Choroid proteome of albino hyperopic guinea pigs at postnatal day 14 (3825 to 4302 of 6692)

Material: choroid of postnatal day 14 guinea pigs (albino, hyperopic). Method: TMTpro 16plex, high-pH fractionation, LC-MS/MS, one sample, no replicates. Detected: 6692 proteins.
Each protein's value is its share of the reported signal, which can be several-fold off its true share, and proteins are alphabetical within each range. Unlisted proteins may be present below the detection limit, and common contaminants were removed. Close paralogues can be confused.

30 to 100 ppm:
• A0A286X8L3 (Dynein cytoplasmic 1 intermediate chain 1)
• A0A286X9C4 (Ig-like domain-containing protein)
• A0A286XF31 (Ig-like domain-containing protein)
• A0A286Y126 (Guanine nucleotide-binding protein subunit gamma)
• AACS (Uncharacterized protein)
• ABCB6 (Uncharacterized protein)
• ABHD12 (Hydrolase_4 domain-containing protein)
• ABHD2 (AB hydrolase-1 domain-containing protein)
• ABHD3 (AB hydrolase-1 domain-containing protein)
• ADAM15 (Uncharacterized protein)
• ADAMTSL4 (PLAC domain-containing protein)
• ADGRL4 (Uncharacterized protein)
• Adipor1 (Uncharacterized protein)
• AGPAT2 (1-acyl-sn-glycerol-3-phosphate acyltransferase)
• AHCTF1 (Uncharacterized protein)
• AKT3 (Uncharacterized protein)
• ANGPTL7 (Fibrinogen C-terminal domain-containing protein)
• ANO1 (Anoctamin)
• AQR (Uncharacterized protein)
• ARHGEF11 (Uncharacterized protein)
• ARL15 (Uncharacterized protein)
• ARMC1 (Armadillo repeat-containing protein 1)
• ARRB2 (Arrestin_C domain-containing protein)
• ARSK (Sulfatase domain-containing protein)
• ASCC1 (KH domain-containing protein)
• ASCC3 (Activating signal cointegrator 1 complex subunit 3)
• ASPSCR1 (UBX domain-containing protein)
• ATG5 (Autophagy protein 5)
• ATM (Serine-protein kinase ATM)
• ATP2C1 (Calcium-transporting ATPase)
• ATP6V1F (V-type proton ATPase subunit F)
• BAG1 (BAG family molecular chaperone regulator 1)
• BCAS2 (Uncharacterized protein)
• BCAS3 (BCAS3 domain-containing protein)
• BECN1 (Uncharacterized protein)
• BET1 (t-SNARE coiled-coil homology domain-containing protein)
• BID (BH3-interacting domain death agonist)
• BMI1 (RING-type domain-containing protein)
• BORCS5 (Uncharacterized protein)
• BRK1 (Uncharacterized protein)
• C12orf57 (Uncharacterized protein)
• C15orf48 (Chromosome 15 open reading frame 48)
• C17orf75 (Uncharacterized protein)
• C1QA (Adiponectin C)
• C2CD2 (SMP_C2CD2L domain-containing protein)
• C8G (Lipocln_cytosolic_FA-bd_dom domain-containing protein)
• C8orf37 (Cilia- and flagella-associated protein 418)
• CALHM2 (Uncharacterized protein)
• CARS2 (tRNA-synt_1e domain-containing protein)
• CASQ1 (Calsequestrin)
• CBR3 (Uncharacterized protein)
• CCDC134 (Uncharacterized protein)
• CCNYL1 (CYCLIN domain-containing protein)
• Ccz1 (Uncharacterized protein)
• CD74 (Thyroglobulin type-1 domain-containing protein)
• CDC73 (Uncharacterized protein)
• Cdk9 (Protein kinase domain-containing protein)
• CEP170B (FHA domain-containing protein)
• Cetn2 (Uncharacterized protein)
• CFD (Peptidase S1 domain-containing protein)
• CHCHD2 (Uncharacterized protein)
• CHD3 (Chromodomain helicase DNA binding protein 3)
• CHMP5 (Uncharacterized protein)
• CIAO3 (Fe_hyd_SSU domain-containing protein)
• CIC (HMG box domain-containing protein)
• CKMT2 (Uncharacterized protein)
• CLCN3 (H(+)/Cl(-) exchange transporter 3)
• CLCN7 (Chloride channel protein)
• Cldn11 (Claudin)
• CLNS1A (Uncharacterized protein)
• CLSTN1 (Uncharacterized protein)
• Cmtm3 (MARVEL domain-containing protein)
• CMTR1 (Uncharacterized protein)
• CNOT2 (NOT2_3_5 domain-containing protein)
• CNTF (Uncharacterized protein)
• COA7 (Uncharacterized protein)
• COG3 (Uncharacterized protein)
• COG5 (Uncharacterized protein)
• COG6 (Conserved oligomeric Golgi complex subunit 6)
• COL11A1 (Collagen type XI alpha 1 chain)
• COL4A2 (Collagen type IV alpha 2 chain)
• COMMD2 (COMM domain-containing protein)
• COPS8 (PCI domain-containing protein)
• COX17 (Uncharacterized protein)
• COX4I2 (Uncharacterized protein)
• COX7B (Uncharacterized protein)
• CPN1 (Uncharacterized protein)
• CRLF3 (Fibronectin type-III domain-containing protein)
• Crybg1 (Beta/gamma crystallin 'Greek key' domain-containing protein)
• Cryga (GammaA-crystallin)
• CRYZL1 (PKS_ER domain-containing protein)
• CSTF2T (RRM domain-containing protein)
• CTDSP1 (FCP1 homology domain-containing protein)
• CTR9 (TPR_REGION domain-containing protein)
• CUTC (CutC copper transporter)
• CWC15 (Uncharacterized protein)
• Cwc22 (MI domain-containing protein)
• CYTH3 (Uncharacterized protein)
• DBR1 (DBR1 domain-containing protein)
• DCAF1 (LisH domain-containing protein)
• Dcaf8 (WD_REPEATS_REGION domain-containing protein)
• DDA1 (DDA1 domain-containing protein)
• DDRGK1 (Uncharacterized protein)
• DERL1 (Derlin)
• DHODH (Dihydroorotate dehydrogenase (quinone), mitochondrial)
• DHX36 (Uncharacterized protein)
• DMXL2 (WD_REPEATS_REGION domain-containing protein)
• DNAJC2 (Uncharacterized protein)
• DNM3 (Dynamin 3)
• DNMT1 (DNA (cytosine-5)-methyltransferase)
• DOCK5 (Uncharacterized protein)
• DOHH (Deoxyhypusine hydroxylase)
• DPH5 (TP_methylase domain-containing protein)
• DPP8 (Uncharacterized protein)
• DPY30 (Uncharacterized protein)
• DTD2 (Uncharacterized protein)
• Dusp3 (Dual specificity protein phosphatase)
• DYNC1I1 (Dynein cytoplasmic 1 intermediate chain 1)
• DYNLT1 (Uncharacterized protein)
• EDNRA (G_PROTEIN_RECEP_F1_2 domain-containing protein)
• EEF1E1 (GST C-terminal domain-containing protein)
• EMB (Uncharacterized protein)
• EMP3 (Epithelial membrane protein 3)
• EPHB3 (Uncharacterized protein)
• ERBB2 (Receptor protein-tyrosine kinase)
• ERCC4 (ERCC4 domain-containing protein)
• ERG28 (Uncharacterized protein)
• ERI3 (Exonuclease domain-containing protein)
• EXOSC8 (Uncharacterized protein)
• FADD (FAS-associated death domain protein)
• FAH (Fumarylacetoacetase)
• Fam107b (Uncharacterized protein)
• FAM126A (Hyccin PI4KA lipid kinase complex subunit 1)
• FAM136A (Uncharacterized protein)
• FAM160B1 (Family with sequence similarity 160 member B1)
• FAM171A1 (Uncharacterized protein)
• FAM172A (Family with sequence similarity 172 member A)
• FAM84B (LRAT domain containing 2)
• FAT4 (Uncharacterized protein)
• Fblim1 (Uncharacterized protein)
• FBXL20 (F-box domain-containing protein)
• FBXW8 (Uncharacterized protein)
• FCHSD2 (Uncharacterized protein)
• FDXR (NADPH:adrenodoxin oxidoreductase, mitochondrial)
• FGF1 (Multifunctional fusion protein)
• FGF2 (Fibroblast growth factor)
• FGL2 (Fibrinogen C-terminal domain-containing protein)
• FHIT (HIT domain-containing protein)
• FIBP (Uncharacterized protein)
• FKBP14 (Peptidylprolyl isomerase)
• FOXK1 (Forkhead box K1)
• FUK (L-fucose kinase)
• FUNDC2 (Uncharacterized protein)
• FUT8 (Alpha-(1,6)-fucosyltransferase)
• GALT (Galactose-1-phosphate uridylyltransferase)
• Gcsh (Glycine cleavage system H protein)
• GFM1 (Elongation factor G, mitochondrial)
• GGT5 (Uncharacterized protein)
• GIMAP4 (AIG1-type G domain-containing protein)
• GLDC (Glycine cleavage system P protein)
• GNA14 (Uncharacterized protein)
• GNB3 (WD_REPEATS_REGION domain-containing protein)
• GPAA1 (Uncharacterized protein)
• GPR107 (Uncharacterized protein)
• GRAMD4 (GRAM domain-containing protein)
• GRK7 (G protein-coupled receptor kinase)
• GTF3C5 (Uncharacterized protein)
• GTPBP1 (Tr-type G domain-containing protein)
• Gypc (4.1m domain-containing protein)
• H0W7H3 (N-acylglucosamine 2-epimerase)
• H0WC94 (Adhesion G protein-coupled receptor F5)
• HDAC6 (UBP-type domain-containing protein)
• HECTD3 (Uncharacterized protein)
• HFE (Ig-like domain-containing protein)
• HMG20A (HMG box domain-containing protein)
• HMGN3 (Uncharacterized protein)
• HSPBP1 (Fes1 domain-containing protein)
• HTRA2 (PDZ domain-containing protein)
• IBA57 (Uncharacterized protein)
• IFT122 (WD_REPEATS_REGION domain-containing protein)
• IGF1R (Tyrosine-protein kinase receptor)
• IMPG2 (Interphotoreceptor matrix proteoglycan 2)
• INPP4A (Uncharacterized protein)
• INTS1 (DUF3677 domain-containing protein)
• Irf3 (IRF tryptophan pentad repeat domain-containing protein)
• IRF9 (IRF tryptophan pentad repeat domain-containing protein)
• ITCH (E3 ubiquitin-protein ligase)
• ITPRID2 (SSFA2_C domain-containing protein)
• JMJD6 (JmjC domain-containing protein)
• Jpt1 (Uncharacterized protein)
• KCTD10 (BTB domain-containing protein)
• KCTD8 (Potassium channel tetramerization domain containing 8)
• KRAS (Uncharacterized protein)
• Kyat1 (Aminotran_1_2 domain-containing protein)
• LIG3 (DNA ligase)
• LOC100713873 (Ig-like domain-containing protein)
• LOC100713989 (Complex I assembly factor ACAD9, mitochondrial)
• LOC100716469 (Ig-like domain-containing protein)
• LOC100717473 (Carboxylic ester hydrolase)
• LOC100717486 (UBIQUITIN_CONJUGAT_2 domain-containing protein)
• LOC100718706 (Nudix hydrolase domain-containing protein)
• LOC100718750 (Serum amyloid A protein)
• LOC100719834 (TLC domain-containing protein)
• LOC100722818 (Cytochrome P450)
• LOC100724941 (COesterase domain-containing protein)
• LOC100725217 (Caspase 1)
• LOC100725517 (Myotubularin phosphatase domain-containing protein)
• LOC100728825 (Cytochrome c oxidase assembly factor 6 homolog)
• LOC100729272 (40S ribosomal protein S4)
• LOC100732533 (Heterogeneous nuclear ribonucleoprotein A1)
• LOC100733616 (Cytochrome P450 family 39 subfamily A member 1)
• LOC106027361 (Calponin-homology (CH) domain-containing protein)
• LPCAT3 (Uncharacterized protein)
• LRCH4 (Calponin-homology (CH) domain-containing protein)
• LRG1 (LRRCT domain-containing protein)
• LRRC8A (Pannexin_like domain-containing protein)
• LRRC8D (Pannexin_like domain-containing protein)
• LTN1 (RING-type domain-containing protein)
• LYVE1 (Link domain-containing protein)
• MAN1C1 (alpha-1,2-Mannosidase)
• MAP3K3 (Uncharacterized protein)
• MBD2 (MBD domain-containing protein)
• MCUR1 (Mitochondrial calcium uniporter regulator 1)
• MDN1 (Midasin)
• ME3 (Malic enzyme)
• MEAK7 (TLDc domain-containing protein)
• MICALL1 (Uncharacterized protein)
• MLST8 (WD_REPEATS_REGION domain-containing protein)
• MME (Uncharacterized protein)
• MMS19 (Uncharacterized protein)
• Morf4l1 (MRG domain-containing protein)
• MOV10 (AAA_12 domain-containing protein)
• MRPL15 (Ribosomal_L18e/L15P domain-containing protein)
• MRPL18 (Uncharacterized protein)
• MRPL28 (Uncharacterized protein)
• Mrpl47 (Uncharacterized protein)
• MRPS23 (MRP-S23 domain-containing protein)
• MSH6 (DNA mismatch repair protein)
• MT2A (Metallothionein)
• Mthfs (5-formyltetrahydrofolate cyclo-ligase)
• MTMR3 (Uncharacterized protein)
• MVP (Uncharacterized protein)
• MYD88 (Myeloid differentiation primary response protein MyD88)
• NAA35 (Uncharacterized protein)
• NAALAD2 (Uncharacterized protein)
• NADK2 (NAD kinase 2, mitochondrial)
• NAGLU (Uncharacterized protein)
• NAPB (Uncharacterized protein)
• NCOA5 (Uncharacterized protein)
• NCOR2 (Uncharacterized protein)
• NDRG4 (Uncharacterized protein)
• Ndufa11 (Uncharacterized protein)
• NDUFA4L2 (Uncharacterized protein)
• NDUFB4 (Uncharacterized protein)
• NDUFB6 (Uncharacterized protein)
• NDUFC1 (Uncharacterized protein)
• NEB (Nebulin)
• NECTIN3 (Uncharacterized protein)
• Nefh (IF rod domain-containing protein)
• NELFCD (Uncharacterized protein)
• Nfs1 (Aminotran_5 domain-containing protein)
• NFU1 (Nfu_N domain-containing protein)
• NFYC (CBFD_NFYB_HMF domain-containing protein)
• NGLY1 (PAW domain-containing protein)
• NHEJ1 (Uncharacterized protein)
• NOTCH1 (Notch 1)
• Nr3c1 (Uncharacterized protein)
• Nrbp2 (Uncharacterized protein)
• NT5C (Uncharacterized protein)
• NT5DC1 (5'-nucleotidase domain containing 1)
• NTMT1 (Uncharacterized protein)
• NUP35 (Nucleoporin NUP53)
• OAS2 (2'-5'-oligoadenylate synthetase 2)
• Opn1mw (G_PROTEIN_RECEP_F1_2 domain-containing protein)
• OSBPL2 (Oxysterol-binding protein)
• OSBPL5 (Oxysterol-binding protein)
• OSBPL6 (Oxysterol-binding protein)
• OTUD7B (Uncharacterized protein)
• P3H4 (Uncharacterized protein)
• PAM16 (Uncharacterized protein)
• PARP14 (Poly [ADP-ribose] polymerase)
• PCBD2 (Uncharacterized protein)
• PCMTD1 (Uncharacterized protein)
• PDE12 (Endo/exonuclease/phosphatase domain-containing protein)
• PDE6D (Retinal rod rhodopsin-sensitive cGMP 3',5'-cyclic phosphodiesterase subunit delta)
• PDZD11 (PDZ domain-containing protein)
• PEX11B (Uncharacterized protein)
• Pex5 (TPR_REGION domain-containing protein)
• PHAX (RNA_GG_bind domain-containing protein)
• PHC2 (Polyhomeotic homolog 2)
• PIK3C3 (Phosphatidylinositol 3-kinase catalytic subunit type 3)
• PIK3IP1 (Kringle domain-containing protein)
• PIP4K2C (PIPK domain-containing protein)
• PIP5K1A (PIPK domain-containing protein)
• PIP5K1C (PIPK domain-containing protein)
• PLEK (Uncharacterized protein)
• PLGRKT (Uncharacterized protein)
• PLSCR3 (Phospholipid scramblase)
• PLXDC1 (PSI domain-containing protein)
• PMPCB (Uncharacterized protein)
• POGZ (Uncharacterized protein)
• POLR2G (S1 domain-containing protein)
• POLR2H (DNA-directed RNA polymerases I, II, and III subunit RPABC3)
• POLR2I (DNA-directed RNA polymerase subunit)
• POMK (Protein kinase domain-containing protein)
• PPIE (Peptidyl-prolyl cis-trans isomerase E)
• PPP1R9A (Uncharacterized protein)
• PPP2CB (Serine/threonine-protein phosphatase)
• PPP2R2D (Serine/threonine-protein phosphatase 2A 55 kDa regulatory subunit B)
• PPP6R1 (Uncharacterized protein)
• PRKCE (Protein kinase C epsilon type)
• PRPS2 (Pribosyltran_N domain-containing protein)
• PSENEN (Uncharacterized protein)
• PSMB9 (Proteasome subunit beta)
• PSMG1 (Proteasome assembly chaperone 1)
• PSPH (Uncharacterized protein)
• PTDSS2 (Uncharacterized protein)
• PTGES (Uncharacterized protein)
• PTPN2 (Tyrosine-protein phosphatase non-receptor type)
• PTPRB (Uncharacterized protein)
• PTRH2 (Uncharacterized protein)
• PYCARD (Uncharacterized protein)
• PYM1 (Mago-bind domain-containing protein)
• Q80XX5 (Ubiquitin carboxyl-terminal hydrolase)
• RAB3A (Uncharacterized protein)
• RABGGTB (Geranylgeranyl transferase type-2 subunit beta)
• RAC2 (Ras-related C3 botulinum toxin substrate 2)
• RALA (Uncharacterized protein)
• RALBP1 (Rho-GAP domain-containing protein)
• RAP1GAP2 (Rap-GAP domain-containing protein)
• RAPGEF4 (Uncharacterized protein)
• RASA2 (Uncharacterized protein)
• RASSF2 (Uncharacterized protein)
• Raver1 (Uncharacterized protein)
• RBM15 (Uncharacterized protein)
• RBM3 (RRM domain-containing protein)
• RBM6 (Uncharacterized protein)
• RBMS2 (Uncharacterized protein)
• RBPJ (Uncharacterized protein)
• RELN (Reelin)
• RER1 (Protein RER1)
• RFC2 (AAA domain-containing protein)
• RFK (Flavokinase domain-containing protein)
• RGS10 (RGS domain-containing protein)
• RGS19 (RGS domain-containing protein)
• RMC1 (Mic1 domain-containing protein)
• RNF214 (RING-type domain-containing protein)
• ROBO1 (Uncharacterized protein)
• ROM1 (Retinal outer segment membrane protein 1)
• ROR1 (Uncharacterized protein)
• RPAP3 (TPR_REGION domain-containing protein)
• Rpl22l1 (Uncharacterized protein)
• RPRD2 (CID domain-containing protein)
• Rps29 (Uncharacterized protein)
• RTN4IP1 (PKS_ER domain-containing protein)
• RXRA (Uncharacterized protein)
• S100B (Protein S100)
• SAAL1 (Uncharacterized protein)
• SAP30BP (Uncharacterized protein)
• Sars2 (AA_TRNA_LIGASE_II domain-containing protein)
• SCARF2 (Uncharacterized protein)
• SDC3 (Syndecan)
• SEC61G (Uncharacterized protein)
• SELENOM (Sep15_SelM domain-containing protein)
• SELENON (EF-hand domain-containing protein)
• Sephs2 (Uncharacterized protein)
• SERPINA10 (SERPIN domain-containing protein)
• SGSH (Uncharacterized protein)
• SH3BP4 (Uncharacterized protein)
• SH3GL2 (Uncharacterized protein)
• SH3KBP1 (Uncharacterized protein)
• SLC4A10 (Anion exchange protein)
• SLC4A1AP (FHA domain-containing protein)
• SLC5A5 (Uncharacterized protein)
• SLC7A5 (Uncharacterized protein)
• SLCO1C1 (Solute carrier organic anion transporter family member)
• SLIT1 (Uncharacterized protein)
• SMAD5 (Mothers against decapentaplegic homolog)
• SMARCAD1 (Uncharacterized protein)
• SNAP29 (t-SNARE coiled-coil homology domain-containing protein)
• SNAP91 (ENTH domain-containing protein)
• Snrpe (Small nuclear ribonucleoprotein E)
• SNRPF (Sm domain-containing protein)
• SNX33 (Sorting nexin)
• SNX8 (PX domain-containing protein)
• SPIN1 (Spindlin 1)
• SPPL2A (Uncharacterized protein)
• SPRYD4 (B30.2/SPRY domain-containing protein)
• SSU72 (Uncharacterized protein)
• ST5 (UDENN domain-containing protein)
• STAU2 (Uncharacterized protein)
• STIM2 (SAM domain-containing protein)
• STK4 (Uncharacterized protein)
• STX16 (t-SNARE coiled-coil homology domain-containing protein)
• STX8 (t-SNARE coiled-coil homology domain-containing protein)
• Sumf2 (FGE-sulfatase domain-containing protein)
• SURF6 (SURF6 domain-containing protein)
• SYK (Tyrosine-protein kinase)
• Syne1 (KASH domain-containing protein)
• SYVN1 (RING-type domain-containing protein)
• TAB1 (PPM-type phosphatase domain-containing protein)
• TAOK3 (Protein kinase domain-containing protein)
• TAPBPL (Uncharacterized protein)
• TBC1D2B (Uncharacterized protein)
• TCP11L1 (Uncharacterized protein)
• TEX264 (Uncharacterized protein)
• TFE3 (BHLH domain-containing protein)
• TFIP11 (Tuftelin-interacting protein 11)
• THOC3 (Uncharacterized protein)
• THOC6 (WD_REPEATS_REGION domain-containing protein)
• TINAGL1 (SMB domain-containing protein)
• TMCC2 (Uncharacterized protein)
• TMED3 (GOLD domain-containing protein)
• TMEM100 (Uncharacterized protein)
• TMEM106B (Uncharacterized protein)
• TMEM263 (Uncharacterized protein)
• TMEM63B (Uncharacterized protein)
• TNC (Uncharacterized protein)
• TNNT1 (Uncharacterized protein)
• TNNT3 (Uncharacterized protein)
• TNPO3 (Xpo1 domain-containing protein)
• Tomm40 (Uncharacterized protein)
• TOP3B (DNA topoisomerase)
• TOR1A (Torsin)
• TOR1B (Torsin)
• TPPP (Uncharacterized protein)
• TPRN (Uncharacterized protein)
• TRAF2 (TNF receptor-associated factor)
• TRAFD1 (Uncharacterized protein)
• TRAM1 (Translocating chain-associated membrane protein)
• TRIM2 (Uncharacterized protein)
• TRIM32 (Uncharacterized protein)
• Trim47 (Uncharacterized protein)
• TRIM56 (Uncharacterized protein)
• TRMT1 (tRNA (guanine(26)-N(2))-dimethyltransferase)
• TRMT1L (C2H2-type domain-containing protein)
• TSC2 (Rap-GAP domain-containing protein)
• TSFM (Elongation factor Ts, mitochondrial)
• TSPAN13 (Uncharacterized protein)
• TSPAN4 (Tetraspanin)
• TUBB1 (Tubulin beta chain)
• TUBB4A (Tubulin beta chain)
• TXNDC9 (Thioredoxin domain-containing protein)
• Ube2f (UBIQUITIN_CONJUGAT_2 domain-containing protein)
• UBQLN4 (Uncharacterized protein)
• UBR2 (E3 ubiquitin-protein ligase)
• Ubr7 (UBR-type domain-containing protein)
• UCK1 (PRK domain-containing protein)
• UCKL1 (Uridine-cytidine kinase)
• UFM1 (Ubiquitin-fold modifier 1)
• UHRF2 (Uncharacterized protein)
• USP40 (USP domain-containing protein)
• VAMP5 (V-SNARE coiled-coil homology domain-containing protein)
• Vcan (Uncharacterized protein)
• VEZF1 (Uncharacterized protein)
• VKORC1 (VKc domain-containing protein)
• VPS50 (Uncharacterized protein)
• VTI1A (t-SNARE coiled-coil homology domain-containing protein)
• WAPL (WAPL domain-containing protein)
• WARS2 (Uncharacterized protein)
• WASF3 (WH2 domain-containing protein)
• WASHC3 (Uncharacterized protein)
• WDR18 (WD_REPEATS_REGION domain-containing protein)
• WDR19 (WD_REPEATS_REGION domain-containing protein)
• WDR70 (WD_REPEATS_REGION domain-containing protein)
• WDYHV1 (Nt_Gln_amidase domain-containing protein)
• WIPI1 (Uncharacterized protein)
• WWTR1 (WW domain-containing protein)
• Xaf1 (XAF1_C domain-containing protein)
• XPO4 (Uncharacterized protein)
• YIPF5 (Protein YIPF)
• YTHDC1 (YTH domain-containing protein)
• ZBTB8OS (Archease domain-containing protein)
• ZHX3 (Uncharacterized protein)
• ZNF330 (Uncharacterized protein)
• ZNF512B (Uncharacterized protein)
• ZNF622 (Uncharacterized protein)
• ZZEF1 (Uncharacterized protein)